Title: Saccharomyces cerevisiae MGL2 Monoacylglycerol lipase

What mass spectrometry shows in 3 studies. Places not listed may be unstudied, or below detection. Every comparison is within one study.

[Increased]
Saccharomyces cerevisiae cultures (total lysate); 42 °C for 30 min vs 25 °C: quantified only in 42 °C (n=3)

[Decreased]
Saccharomyces cerevisiae cells grown in synthetic complete glucose medium; ups1Δ vs wild type: 1.6× (n=4)
mitochondria isolated from Saccharomyces cerevisiae YPH499 cells; Sam37 S194E,S199E,T201E phosphomimetic mutant vs wild type, both at 37 °C: 2.3× (n=4)